## ERP3 (Protein ERP3), Saccharomyces cerevisiae [Q12403]

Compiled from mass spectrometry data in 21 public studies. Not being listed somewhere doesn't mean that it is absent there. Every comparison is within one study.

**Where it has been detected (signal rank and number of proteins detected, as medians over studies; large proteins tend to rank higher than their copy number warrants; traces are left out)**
cultured cells [#1900 of 3900 (19 studies, middle half 1700 to 2400)]

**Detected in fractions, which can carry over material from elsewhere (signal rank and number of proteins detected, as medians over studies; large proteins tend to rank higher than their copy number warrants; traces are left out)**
cultured cells, ER membranes, Rtn1 immunoisolation [#290 of 1600 (1 study)]
cultured cells, ER membranes, Elo3 immunoisolation [#380 of 2100 (1 study)]
cultured cells, 6,000 g pellet [#1100 of 4000 (1 study)]

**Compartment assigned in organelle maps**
endoplasmic reticulum [yeast cells]

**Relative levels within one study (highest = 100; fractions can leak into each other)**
fractions of cultured cells: ER membranes, Rtn1 immunoisolation 100, carbonate-washed membranes 15, crude membranes 5, whole 1
fractions of cultured cells: 6,000 g pellet 100, 3,000 g pellet 89, 1,000 g pellet 72, 12,000 g pellet 52, down to 78,000 g pellet 3

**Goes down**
clarified lysate of Saccharomyces cerevisiae BY4742 cells from log-phase culture | desiccated and rehydrated soluble fraction vs total lysate | 2.6× (n=3)

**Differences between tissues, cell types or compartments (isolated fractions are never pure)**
Saccharomyces cerevisiae cells expressing Elo3 bait grown in SCD complete medium | Elo3-isolated ER membranes vs whole cell lysate | 33× higher (n=3)
Saccharomyces cerevisiae cells expressing Rtn1 bait grown in SCD complete medium | Rtn1-isolated ER membranes vs whole cell lysate | 28× higher (n=3)